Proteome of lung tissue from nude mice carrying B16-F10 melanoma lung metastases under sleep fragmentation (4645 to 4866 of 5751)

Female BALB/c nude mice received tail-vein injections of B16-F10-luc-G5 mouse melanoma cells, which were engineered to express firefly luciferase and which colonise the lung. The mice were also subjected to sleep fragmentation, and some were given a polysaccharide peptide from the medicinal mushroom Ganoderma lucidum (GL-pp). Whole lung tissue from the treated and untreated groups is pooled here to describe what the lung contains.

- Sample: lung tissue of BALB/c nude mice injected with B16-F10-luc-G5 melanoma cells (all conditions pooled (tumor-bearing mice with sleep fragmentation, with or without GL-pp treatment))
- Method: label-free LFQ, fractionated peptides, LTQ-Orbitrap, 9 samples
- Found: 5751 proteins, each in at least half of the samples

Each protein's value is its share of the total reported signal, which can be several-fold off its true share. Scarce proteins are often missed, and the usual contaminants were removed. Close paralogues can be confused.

- Mrpl39  4.5 ppm, seen in 8 of 9
- Uck2  4.5 ppm
- Kit  4.5 ppm, seen in 8 of 9
- L2hgdh  4.5 ppm, seen in 8 of 9
- Nup58  4.5 ppm, seen in 8 of 9
- Pou2f1  4.5 ppm, seen in 8 of 9
- Safb2  4.5 ppm, seen in 7 of 9
- Myct1  4.5 ppm, seen in 7 of 9
- Ifrd1  4.5 ppm
- Pikfyve  4.5 ppm, seen in 8 of 9
- Mrpl27  4.5 ppm
- Rgcc  4.4 ppm, seen in 7 of 9
- Tprkb  4.4 ppm, seen in 7 of 9
- Ythdc1  4.4 ppm, seen in 8 of 9
- Brix1  4.4 ppm
- Lsm3  4.4 ppm, seen in 6 of 9
- Rbck1  4.4 ppm
- Pold2  4.4 ppm, seen in 8 of 9
- Cdc26  4.4 ppm, seen in 8 of 9
- Txndc9  4.4 ppm, seen in 8 of 9
- Mettl1  4.4 ppm, seen in 7 of 9
- Echdc3  4.4 ppm, seen in 8 of 9
- Ahsa2  4.4 ppm, seen in 8 of 9
- Traf7  4.4 ppm, seen in 7 of 9
- Ankmy2  4.4 ppm, seen in 8 of 9
- Rab22a  4.4 ppm
- Zc3h15  4.4 ppm
- Mrtfa  4.4 ppm, seen in 8 of 9
- Pex16  4.4 ppm
- Tmem168  4.4 ppm, seen in 8 of 9
- Exog  4.4 ppm, seen in 6 of 9
- Bcap29  4.4 ppm, seen in 8 of 9
- Nckap1l  4.4 ppm, seen in 8 of 9
- Erg  4.4 ppm, seen in 8 of 9
- Rpl39  4.4 ppm, seen in 6 of 9
- Tfip11  4.4 ppm, seen in 8 of 9
- Myl11  4.3 ppm, seen in 5 of 9
- Mpdu1  4.3 ppm, seen in 8 of 9
- Il1rap  4.3 ppm
- COA4  4.3 ppm, seen in 7 of 9
- Usp36  4.3 ppm
- Fam8a1  4.3 ppm, seen in 7 of 9
- Paxbp1  4.3 ppm
- Rab3ip  4.3 ppm, seen in 7 of 9
- Rnf113a2  4.3 ppm, seen in 8 of 9
- Myh8  4.3 ppm
- Macrod1  4.3 ppm, seen in 8 of 9
- Vsig10  4.3 ppm, seen in 8 of 9
- Pik3ca  4.3 ppm
- Abitram  4.3 ppm
- Nxn  4.3 ppm, seen in 7 of 9
- Entpd2  4.3 ppm
- Akap10  4.3 ppm, seen in 7 of 9
- Actn2  4.3 ppm
- Arfrp1  4.3 ppm, seen in 8 of 9
- Gfpt2  4.2 ppm, seen in 8 of 9
- Gp1bb  4.2 ppm, seen in 8 of 9
- Pde8a  4.2 ppm
- Klhdc4  4.2 ppm
- Manba  4.2 ppm
- Uros  4.2 ppm, seen in 8 of 9
- Adhfe1  4.2 ppm, seen in 8 of 9
- Setd7  4.2 ppm, seen in 8 of 9
- Aspa  4.2 ppm, seen in 8 of 9
- Cant1  4.2 ppm
- Fgfr1op2  4.2 ppm, seen in 8 of 9
- Fxn  4.2 ppm, seen in 8 of 9
- Haus5  4.2 ppm
- Gcc1  4.2 ppm, seen in 8 of 9
- Cnot4  4.2 ppm, seen in 8 of 9
- Map3k5  4.2 ppm
- Mmp9  4.2 ppm, seen in 8 of 9
- Col12a1  4.2 ppm, seen in 6 of 9
- Rassf8  4.2 ppm, seen in 8 of 9
- Mphosph10  4.2 ppm
- Mepce  4.2 ppm
- Als2  4.2 ppm
- Lama3  4.2 ppm
- Fabp7  4.2 ppm, seen in 8 of 9
- Sec11c  4.2 ppm, seen in 8 of 9
- Aatf  4.2 ppm, seen in 8 of 9
- Mrps5  4.2 ppm, seen in 8 of 9
- Trmt61a  4.2 ppm
- Rbpms2  4.2 ppm, seen in 7 of 9
- Arhgap21  4.2 ppm
- Mtcl2  4.2 ppm
- Ranbp9  4.1 ppm, seen in 8 of 9
- Rbm33  4.1 ppm, seen in 5 of 9
- Sp2  4.1 ppm, seen in 7 of 9
- Ppp2r1b  4.1 ppm
- Srek1  4.1 ppm, seen in 8 of 9
- Rbm4  4.1 ppm, seen in 8 of 9
- Sting1  4.1 ppm
- Prkar2b  4.1 ppm, seen in 7 of 9
- Gp9  4.1 ppm, seen in 7 of 9
- Exosc2  4.1 ppm
- Ddx41  4.1 ppm, seen in 8 of 9
- Ptpn13  4.1 ppm
- Srbd1  4.1 ppm
- Cmc2  4.1 ppm, seen in 8 of 9
- Mpp7  4.1 ppm, seen in 8 of 9
- Miga2  4.1 ppm, seen in 8 of 9
- Wtip  4.1 ppm, seen in 7 of 9
- F5  4 ppm
- Setd1a  4 ppm, seen in 8 of 9
- Tia1  4 ppm
- Nfrkb  4 ppm, seen in 8 of 9
- Becn1  4 ppm, seen in 6 of 9
- Rab33b  4 ppm, seen in 8 of 9
- Tars2  4 ppm, seen in 8 of 9
- Herc2  4 ppm, seen in 8 of 9
- Ipo11  4 ppm, seen in 8 of 9
- Lgals8  4 ppm
- Vma22  4 ppm
- Vps54  4 ppm, seen in 8 of 9
- Mrpl3  4 ppm, seen in 8 of 9
- Dmwd  4 ppm, seen in 6 of 9
- Elf2  4 ppm
- Crbn  4 ppm, seen in 8 of 9
- Kif1b  4 ppm, seen in 8 of 9
- Trmt1  4 ppm
- Casq2  4 ppm, seen in 8 of 9
- Ift25  4 ppm
- Mrpl40  3.9 ppm
- Uhrf1  3.9 ppm
- Klf13  3.9 ppm, seen in 8 of 9
- Tbl1x  3.9 ppm, seen in 7 of 9
- Wdr46  3.9 ppm, seen in 6 of 9
- Hdac6  3.9 ppm, seen in 8 of 9
- Cnot9  3.9 ppm
- Pdk1  3.9 ppm
- Hat1  3.9 ppm, seen in 7 of 9
- Gimap1  3.9 ppm
- Abhd6  3.9 ppm, seen in 7 of 9
- Tlk1  3.9 ppm, seen in 8 of 9
- Rbm15  3.9 ppm
- Trmt1l  3.9 ppm, seen in 8 of 9
- Ddx47  3.9 ppm, seen in 8 of 9
- Hspa13  3.9 ppm, seen in 8 of 9
- Ehmt2  3.9 ppm
- Fam151b  3.9 ppm, seen in 6 of 9
- Ccnt1  3.9 ppm, seen in 8 of 9
- Bloc1s4  3.9 ppm, seen in 6 of 9
- Cnot7  3.9 ppm, seen in 8 of 9
- Igkv8-27  3.8 ppm
- Afg2a  3.8 ppm, seen in 8 of 9
- Tdrp  3.8 ppm
- Ppil4  3.8 ppm
- Ggact  3.8 ppm, seen in 8 of 9
- Sppl2b  3.8 ppm, seen in 8 of 9
- Lrrc41  3.8 ppm, seen in 8 of 9
- Mtnd5  3.8 ppm, seen in 8 of 9
- Adcy9  3.8 ppm
- Nepro  3.8 ppm
- Mapk8ip3  3.8 ppm
- Ptpn14  3.8 ppm
- Tapbpl  3.8 ppm, seen in 7 of 9
- Far1  3.8 ppm, seen in 8 of 9
- Hsd17b7  3.8 ppm, seen in 8 of 9
- Arhgap28  3.8 ppm
- Arl15  3.8 ppm
- Npl  3.8 ppm, seen in 7 of 9
- Virma  3.8 ppm
- Rtn2  3.8 ppm, seen in 8 of 9
- Abca7  3.8 ppm
- Igfbp3  3.8 ppm, seen in 7 of 9
- Mcat  3.8 ppm
- Nacc1  3.8 ppm, seen in 8 of 9
- Rngtt  3.8 ppm, seen in 8 of 9
- Mettl16  3.8 ppm, seen in 8 of 9
- Ubl7  3.8 ppm, seen in 8 of 9
- Tyms  3.8 ppm, seen in 8 of 9
- Mcee  3.8 ppm, seen in 7 of 9
- Spats2  3.8 ppm
- P01634 (Ig kappa chain V-V region MOPC 21)  3.8 ppm, seen in 8 of 9
- Cfap54  3.8 ppm
- Bloc1s3  3.8 ppm, seen in 8 of 9
- Arap3  3.8 ppm, seen in 8 of 9
- Ints9  3.8 ppm, seen in 8 of 9
- Engase  3.7 ppm, seen in 8 of 9
- Amph  3.7 ppm
- Ltn1  3.7 ppm
- Uggt2  3.7 ppm
- Luc7l  3.7 ppm, seen in 8 of 9
- Fcgr2/Fcgr3  3.7 ppm, seen in 7 of 9
- Mvd  3.7 ppm, seen in 8 of 9
- Cog6  3.7 ppm, seen in 8 of 9
- Hikeshi  3.7 ppm, seen in 8 of 9
- Nop53  3.7 ppm
- Abca1  3.7 ppm
- Maea  3.7 ppm, seen in 7 of 9
- Cnnm3  3.7 ppm
- Coq8b  3.7 ppm, seen in 8 of 9
- Rnf123  3.7 ppm
- Lrp2  3.7 ppm, seen in 8 of 9
- Hltf  3.7 ppm, seen in 7 of 9
- Gtf2f2  3.7 ppm, seen in 8 of 9
- Rab11fip1  3.7 ppm, seen in 7 of 9
- Dstyk  3.7 ppm, seen in 8 of 9
- Lpar1  3.6 ppm, seen in 8 of 9
- Trim21  3.6 ppm
- Mipep  3.6 ppm
- Nop16  3.6 ppm
- Dync2h1  3.6 ppm
- Ocln  3.6 ppm, seen in 6 of 9
- Spout1  3.6 ppm, seen in 8 of 9
- Pan2  3.6 ppm
- C1qc  3.6 ppm, seen in 8 of 9
- Mmaa  3.6 ppm, seen in 8 of 9
- Dhx8  3.6 ppm
- Tamm41  3.6 ppm, seen in 8 of 9
- Ddhd1  3.6 ppm
- Bag2  3.6 ppm, seen in 8 of 9
- Pik3c2a  3.6 ppm
- Xpnpep3  3.6 ppm
- Cdc40  3.6 ppm, seen in 8 of 9
- Spryd4  3.6 ppm, seen in 8 of 9
- Plpp6  3.6 ppm, seen in 8 of 9
- Fbxw8  3.6 ppm
- Inpp5k  3.6 ppm, seen in 8 of 9
- Taf6  3.6 ppm
- Rab27b  3.5 ppm, seen in 7 of 9